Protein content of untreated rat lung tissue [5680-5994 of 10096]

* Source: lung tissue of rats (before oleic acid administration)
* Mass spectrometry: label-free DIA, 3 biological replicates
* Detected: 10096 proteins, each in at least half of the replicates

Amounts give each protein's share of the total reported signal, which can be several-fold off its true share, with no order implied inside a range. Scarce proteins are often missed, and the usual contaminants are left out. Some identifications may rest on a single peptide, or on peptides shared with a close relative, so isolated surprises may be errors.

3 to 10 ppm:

| Gene | Description |
| --- | --- |
| Aar2 | Protein AAR2 homolog |
| Ackr1 | Atypical chemokine receptor 1 |
| Adrb2 | Beta-2 adrenergic receptor |
| Afg3l1 | AFG3 (ATPase family gene 3)-like 1 |
| Agpat5 | 1-acylglycerol-3-phosphate O-acyltransferase 5 |
| Ahctf1 | AT hook containing transcription factor 1 |
| Ankhd1 | Eukaryotic translation initiation factor 4E binding protein 3 |
| Ankrd50 | Ankyrin repeat domain containing 50 |
| Antxr1 | Anthrax toxin receptor 1 |
| Apbb1 | Amyloid beta precursor protein binding family B member 1 |
| Apc | Adenomatous polyposis coli protein |
| Arhgap21 | Rho GTPase activating protein 21 |
| Arhgap32 | Rho GTPase activating protein 32 |
| Arl14ep | ARL14 effector protein |
| Arl6ip4 | ADP-ribosylation factor-like protein 6-interacting protein 4 |
| Art3 | NAD(P)(+)--arginine ADP-ribosyltransferase |
| Ascc1 | Activating signal cointegrator 1 complex subunit 1 |
| Asxl2 | ASXL transcriptional regulator 2 |
| Atg4b | Cysteine protease ATG4B |
| Atp1b4 | Protein ATP1B4 |
| Atp6v1f | V-type proton ATPase subunit F |
| Atxn1 | Ataxin-1 |
| Baat | Bile acid-CoA:amino acid N-acyltransferase |
| Bcap29 | B-cell receptor-associated protein |
| Bcar3 | Breast cancer anti-estrogen resistance protein 3 homolog |
| Bcl9l | BCL9 like |
| Bloc1s5 | Biogenesis of lysosome-related organelles complex 1 subunit 5 |
| Bltp3a | Bridge-like lipid transfer protein family member 3A |
| Borcs8 | BLOC-1 related complex subunit 8 |
| Bscl2 | Seipin |
| Btaf1 | B-TFIID TATA-box binding protein associated factor 1 |
| C1h19orf12 | Similar to CG3740-PA |
| C1h3orf38 | Similar to human chromosome 3 open reading frame 38 |
| Caap1 | Caspase activity and apoptosis inhibitor 1 |
| Cab39l | Calcium binding protein 39-like |
| Cass4 | Cas scaffold protein family member 4 |
| Ccdc39 | Coiled-coil domain-containing protein 39 |
| Cdc37l1 | Hsp90 co-chaperone Cdc37-like 1 |
| Cdk2 | Cyclin-dependent kinase 2 |
| Cep131 | Centrosomal protein 131 |
| Cfap20 | Cilia- and flagella-associated protein 20 |
| Champ1 | Chromosome alignment maintaining phosphoprotein 1 |
| Chchd4 | Mitochondrial intermembrane space import and assembly protein 40 |
| Chka | Choline kinase alpha |
| Clcn3 | H(+)/Cl(-) exchange transporter 3 |
| Cldn11 | Claudin-11 |
| Clec16a | C-type lectin domain containing 16A |
| Clmn | Calmin |
| Cln6 | CLN6, transmembrane ER protein |
| Cmip | C-Maf-inducing protein |
| Cndp1 | Beta-Ala-His dipeptidase |
| Cntrl | Centriolin |
| Col4a1 | Collagen type IV alpha 1 chain |
| Commd8 | COMM domain containing 8 |
| Coq5 | 2-methoxy-6-polyprenyl-1,4-benzoquinol methylase, mitochondrial |
| Coq6 | Ubiquinone biosynthesis monooxygenase COQ6, mitochondrial |
| Cpn1 | Carboxypeptidase N catalytic chain |
| Cpsf4 | Cleavage and polyadenylation specificity factor subunit 4 |
| Csnk1e | non-specific serine/threonine protein kinase |
| Ctu2 | Cytoplasmic tRNA 2-thiolation protein 2 |
| Cxxc1 | CXXC-type zinc finger protein 1 |
| Daam2 | Dishevelled associated activator of morphogenesis 2 |
| Dap3 | Small ribosomal subunit protein mS29 |
| Dapk2 | Death-associated protein kinase 2 |
| Dcdc1-ps1 | Doublecortin domain containing 1, pseudogene 1 |
| Dcun1d3 | DCN1-like protein 3 |
| Dda1 | DET1- and DDB1-associated protein 1 |
| Ddx47 | RNA helicase |
| Dennd5b | DENN domain containing 5B |
| Dhodh | Dihydroorotate dehydrogenase (quinone), mitochondrial |
| Dhx35 | RNA helicase |
| Dimt1 | rRNA adenine N(6)-methyltransferase |
| Dnaaf6 | Dynein axonemal assembly factor 6 |
| Dnajc17 | DnaJ homolog subfamily C member 17 |
| Dnttip1 | Deoxynucleotidyltransferase terminal-interacting protein 1 |
| Dpagt1 | UDP-N-acetylglucosamine--dolichyl-phosphate N-acetylglucosaminephosphotransferase |
| Dync2i1 | Dynein 2 intermediate chain 1 |
| Efcab14 | EF-hand calcium binding domain 14 |
| Efs | Embryonal Fyn-associated substrate |
| Eif1a | Eukaryotic translation initiation factor 1A |
| Emilin2 | Elastin microfibril interfacer 2 |
| ENSRNOG00000062608 | Ig-like domain-containing protein |
| ENSRNOG00000063289 | ADP/ATP translocase |
| ENSRNOG00000063659 | Ig-like domain-containing protein |
| ENSRNOG00000064582 | Ig-like domain-containing protein |
| ENSRNOG00000068575 | Peptidyl-prolyl cis-trans isomerase |
| Ep400 | E1A binding protein p400 |
| Epsti1 | Epithelial-stromal interaction protein 1 |
| Ercc3 | General transcription and DNA repair factor IIH helicase/translocase subunit XPB |
| Erg | ETS transcription factor ERG |
| Etv6 | ETS variant transcription factor 6 |
| Extl3 | Exostosin-like glycosyltransferase 3 |
| Fam111a | FAM111 trypsin like peptidase A |
| Fam151b | Fam151b protein |
| Fam3a | FAM3 metabolism regulating signaling molecule A |
| Fastkd2 | FAST kinase domain-containing protein 2, mitochondrial |
| Fbh1 | DNA 3'-5' helicase |
| Fbxo7 | F-box only protein 7 |
| Fgfr1 | Fibroblast growth factor receptor 1 |
| Fgfr1op2 | FGFR1 oncogene partner 2 homolog |
| Fhip1b | FHF complex subunit HOOK-interacting protein 1B |
| Fpgt | Fucose-1-phosphate guanylyltransferase |
| Fyttd1 | UAP56-interacting factor |
| Gabarapl1 | Gamma-aminobutyric acid receptor-associated protein-like 1 |
| Garre1 | Granule associated Rac and RHOG effector 1 |
| Gas8 | Dynein regulatory complex subunit 4 |
| Gemin5 | Gem (nuclear organelle) associated protein 5 |
| Gfer | FAD-linked sulfhydryl oxidase ALR |
| Gga3 | ADP-ribosylation factor-binding protein GGA3 |
| Glrx | Glutaredoxin-1 |
| Glrx2 | Glutaredoxin-2, mitochondrial |
| Gmip | Gem-interacting protein |
| Gnl3l | G protein nucleolar 3 like |
| Gpaa1 | Glycosylphosphatidylinositol anchor attachment 1 |
| Gpc3 | Glypican-3 |
| Grpel1 | GrpE protein homolog 1, mitochondrial |
| Gtf3c2 | General transcription factor IIIC subunit 2 |
| Hcfc2 | Host cell factor 2 |
| Hhip | Hedgehog-interacting protein |
| Hook2 | Hook microtubule-tethering protein 2 |
| Hrc | Histidine rich calcium binding protein |
| Hykk | Hydroxylysine kinase |
| Ilrun | Inflammation and lipid regulator with UBA-like and NBR1-like domains |
| Inip | SOSS complex subunit C |
| Ints8 | Integrator complex subunit 8 |
| Ipo13 | Importin-13 |
| Irf2 | Interferon regulatory factor |
| Itga11 | Integrin subunit alpha 11 |
| Jtb | Protein JTB |
| Katnb1 | Katanin p80 WD40 repeat-containing subunit B1 |
| Kbtbd12 | Kelch repeat and BTB domain containing 12 |
| Kctd2 | Potassium channel tetramerization domain containing 2 |
| Kdm1b | Lysine demethylase 1B |
| Kiaa0408L | Kiaa0408-like |
| Klc3 | Kinesin light chain 3 |
| Klhl41 | Kelch-like protein 41 |
| Ksr1 | Kinase suppressor of ras 1 |
| Lamc3 | Laminin subunit gamma 3 |
| Larp4 | La ribonucleoprotein 4 |
| Leng1 | Leukocyte receptor cluster member 1 |
| Lhfpl6 | LHFPL tetraspan subfamily member 6 protein |
| Lmf1 | Lipase maturation factor |
| LOC690813 | Similar to immunoglobulin light chain variable region |
| Lpcat2 | Lysophosphatidylcholine acyltransferase 2 |
| Lpin1 | phosphatidate phosphatase |
| Lrrc58 | Leucine rich repeat containing 58 |
| Malt1 | MALT1 paracaspase |
| Mamdc2 | MAM domain containing 2 |
| Map3k11 | Mitogen-activated protein kinase kinase kinase 11 |
| Map3k6 | mitogen-activated protein kinase kinase kinase |
| Mapk13 | Mitogen-activated protein kinase 13 |
| Mcf2l | Guanine nucleotide exchange factor DBS |
| Mdm2 | E3 ubiquitin-protein ligase Mdm2 |
| Med1 | Mediator of RNA polymerase II transcription subunit 1 |
| Med24 | Mediator of RNA polymerase II transcription subunit 24 |
| Mgmt | Methylated-DNA--protein-cysteine methyltransferase |
| Mipep | Mitochondrial intermediate peptidase |
| Mitd1 | MIT domain-containing protein 1 |
| Mospd1 | Motile sperm domain-containing protein 1 |
| Mras | Ras-related protein M-Ras |
| Mrpl32 | Large ribosomal subunit protein bL32m |
| Mrpl48 | Mitochondrial ribosomal protein L48 |
| Mrps7 | Small ribosomal subunit protein uS7m |
| Mtif3 | Mitochondrial translational initiation factor 3 |
| Myo5c | Myosin VC |
| N4bp1 | NEDD4-binding protein 1 |
| Nat1 | Arylamine N-acetyltransferase 1 |
| Ndufaf2 | NADH:ubiquinone oxidoreductase complex assembly factor 2 |
| Nectin1 | Nectin cell adhesion molecule 1 |
| Nectin3 | Nectin cell adhesion molecule 3 |
| Nfxl1 | Nuclear transcription factor, X-box binding-like 1 |
| Nhsl3 | Similar to mKIAA1522 protein |
| Nmes1 | Normal mucosa of esophagus-specific gene 1 protein |
| Nos1ap | Carboxyl-terminal PDZ ligand of neuronal nitric oxide synthase protein |
| Nos3 | Nitric oxide synthase 3 |
| Notch1 | Neurogenic locus notch homolog protein 1 |
| Notch2 | Neurogenic locus notch homolog protein 2 |
| Notch3 | Neurogenic locus notch homolog protein 3 |
| Nrip2 | Nuclear receptor interacting protein 2 |
| Nsmaf | Neutral sphingomyelinase activation associated factor |
| Nsmce1 | Non-structural maintenance of chromosomes element 1 homolog |
| Nubp2 | Cytosolic Fe-S cluster assembly factor NUBP2 |
| Nudt12 | NAD-capped RNA hydrolase NUDT12 |
| Oaf | Out at first protein homolog |
| Oard1 | O-acyl-ADP-ribose deacylase 1 |
| Oas2 | 2'-5'-oligoadenylate synthase 2 |
| Osbpl3 | Oxysterol-binding protein |
| P3h4 | Endoplasmic reticulum protein SC65 |
| P80349 | Fuctinin-3 |
| Paf1 | RNA polymerase II-associated factor 1 homolog |
| Pan2 | PAN2-PAN3 deadenylation complex catalytic subunit Pan2 |
| Parp16 | Protein mono-ADP-ribosyltransferase PARP16 |
| Parvg | Parvin, gamma |
| Paxbp1 | PAX3 and PAX7 binding protein 1 |
| Pcmtd1 | Protein-L-isoaspartate O-methyltransferase domain-containing protein 1 |
| Pctp | Phosphatidylcholine transfer protein |
| Pdcd11 | Programmed cell death 11 |
| Pde12 | 2',5'-phosphodiesterase 12 |
| Pes1 | Pescadillo homolog |
| Phaf1 | Phagosome assembly factor 1 |
| Phka2 | Phosphorylase b kinase regulatory subunit |
| Phospho1 | Phosphoethanolamine/phosphocholine phosphatase 1 |
| Pla2g6 | 85/88 kDa calcium-independent phospholipase A2 |
| Plcl1 | Inactive phospholipase C-like protein 1 |
| Plxnb1 | Plexin B1 |
| Pnpla2 | Patatin-like phospholipase domain-containing protein 2 |
| Polr2c | RNA polymerase II subunit C |
| Pomgnt1 | Protein O-linked-mannose beta-1,2-N-acetylglucosaminyltransferase 1 |
| Ppcdc | Phosphopantothenoylcysteine decarboxylase |
| Ppip5k2 | Inositol hexakisphosphate and diphosphoinositol-pentakisphosphate kinase |
| Ppp1r11 | E3 ubiquitin-protein ligase PPP1R11 |
| Ppp1r16b | Protein phosphatase 1, regulatory subunit 16B |
| Ppp1r1b | Protein phosphatase 1 regulatory subunit 1B |
| Ppp1r9a | Neurabin-1 |
| Prkag2 | Protein kinase AMP-activated non-catalytic subunit gamma 2 |
| Proser2 | Proline and serine rich 2 |
| Ptpn21 | Tyrosine-protein phosphatase non-receptor type 21 |
| Ptpn7 | Tyrosine-protein phosphatase non-receptor type 7 |
| Rab11fip5 | RAB11 family interacting protein 5 |
| Rab3il1 | Guanine nucleotide exchange factor for Rab-3A |
| Rab3ip | Rab-3A-interacting protein |
| Rabepk | Rab9 effector protein with kelch motifs |
| Rapgef6 | Rap guanine nucleotide exchange factor 6 |
| Rasa2 | Ras GTPase-activating protein 2 |
| Rasal3 | RAS protein activator like 3 |
| Rassf5 | Ras association domain-containing protein 5 |
| Rassf7 | Ras association domain family member 7 |
| Rbfa | Ribosome binding factor A |
| Rbm47 | RNA-binding protein 47 |
| Rce1 | CAAX prenyl protease 2 |
| Rfc2 | Replication factor C subunit 2 |
| Rhbdd2 | Rhomboid domain containing 2 |
| Riok1 | Serine/threonine-protein kinase RIO1 |
| Rnf113a2 | Ring finger protein 113A2 |
| Ror1 | Receptor tyrosine kinase-like orphan receptor 1 |
| Rps6kb1 | Ribosomal protein S6 kinase beta-1 |
| Rsrc2 | Arginine/serine-rich coiled-coil protein 2 |
| RT1-CE1 | RT1 class Ia, locus A2 |
| S100b | Protein S100-B |
| Samd8 | Sterile alpha motif domain containing 8 |
| Scaf11 | SR-related CTD-associated factor 11 |
| Scamp5 | Secretory carrier-associated membrane protein 5 |
| Scarf1 | Scavenger receptor class F, member 1 |
| Scube1 | Signal peptide, CUB domain and EGF like domain containing 1 |
| Sdsl | Serine dehydratase-like |
| Senp6 | SUMO specific peptidase 6 |
| Serhl2 | Serine hydrolase-like 2 |
| Slbp | Stem-loop binding protein |
| Slc1a1 | Excitatory amino acid transporter 3 |
| Slc35b2 | Adenosine 3'-phospho 5'-phosphosulfate transporter 1 |
| Slc39a10 | Solute carrier family 39 member 10 |
| Slc4a7 | Sodium bicarbonate cotransporter 3 |
| Smg6 | Telomerase-binding protein EST1A |
| Snta1 | Syntrophin, alpha 1 |
| Spats2 | Spermatogenesis associated, serine-rich 2 |
| Spg11 | SPG11 vesicle trafficking associated, spatacsin |
| Spn | Leukosialin |
| Stk26 | non-specific serine/threonine protein kinase |
| Strbp | Spermatid perinuclear RNA-binding protein |
| Stx16 | Syntaxin 16 |
| Surf2 | Surfeit 2 |
| Swi5 | DNA repair protein SWI5 homolog |
| Sytl4 | Synaptotagmin-like protein 4 |
| Tab2 | TGF-beta-activated kinase 1 and MAP3K7-binding protein 2 |
| Taf5 | TATA-box binding protein associated factor 5 |
| Tango2 | Transport and golgi organization 2 homolog |
| Terf2ip | Telomeric repeat-binding factor 2-interacting protein 1 |
| Tex2 | Testis expressed 2 |
| Tfeb | Transcription factor EB |
| Tgfbrap1 | Transforming growth factor, beta receptor associated protein 1 |
| Thbs3 | Thrombospondin 3 |
| Thnsl1 | Threonine synthase-like 1 |
| Tjap1 | Tight junction associated protein 1 |
| Tjp3 | Tight junction protein 3 |
| Tmed3 | Transmembrane emp24 domain-containing protein 3 |
| Tmem131 | Transmembrane protein 131 |
| Tmem68 | Transmembrane protein 68 |
| Tmf1 | TATA element modulatory factor 1 |
| Top3b | DNA topoisomerase |
| Tor2a | Torsin-2A |
| Traf3ip1 | TRAF3-interacting protein 1 |
| Trdmt1 | tRNA (cytosine(38)-C(5))-methyltransferase |
| Trim47 | Tripartite motif-containing 47 |
| Trip13 | Pachytene checkpoint protein 2 homolog |
| Tsen34 | tRNA-splicing endonuclease subunit Sen34 |
| Ttc5 | Tetratricopeptide repeat protein 5 |
| Tubb4a | Tubulin beta chain |
| Tut1 | Speckle targeted PIP5K1A-regulated poly(A) polymerase |
| Tyw3 | tRNA wybutosine-synthesizing protein 3 homolog |
| Ugt2b1/Ugt2b7 | UDP-glucuronosyltransferase 2B1 |
| Uimc1 | BRCA1-A complex subunit RAP80 |
| Unc13b | Protein unc-13 homolog B |
| Unc5b | Netrin receptor UNC5B |
| Upf3b | UPF3B, regulator of nonsense mediated mRNA decay |
| Usp32 | ubiquitinyl hydrolase 1 |
| Usp43 | ubiquitinyl hydrolase 1 |
| Vps25 | Vacuolar protein-sorting-associated protein 25 |
| Wbp4 | WW domain-binding protein 4 |
| Wdr33 | WD repeat domain 33 |
| Wdr35 | WD repeat-containing protein 35 |
| Wdr36 | WD repeat domain 36 |
| Wdr54 | WD repeat domain 54 |
| Wdr6 | tRNA (34-2'-O)-methyltransferase regulator WDR6 |
| Wdr76 | WD repeat-containing protein 76 |
| Wwc3 | WWC family member 3 |
| Xpc | XPC complex subunit, DNA damage recognition and repair factor |
| Xpo6 | Exportin 6 |
| Zbtb20 | Zinc finger and BTB domain containing 20 |
| Zer1 | Zyg-11 related, cell cycle regulator |
| Zfp106 | Zinc finger protein 106 |
| Zfp91 | Zinc finger protein 91 |
| Zfyve1 | Zinc finger FYVE-type containing 1 |
| Zfyve9 | Zinc finger FYVE domain-containing protein |
| Zmym3 | Zinc finger MYM-type containing 3 |
| Zyg11b | Zyg-11 family member B, cell cycle regulator |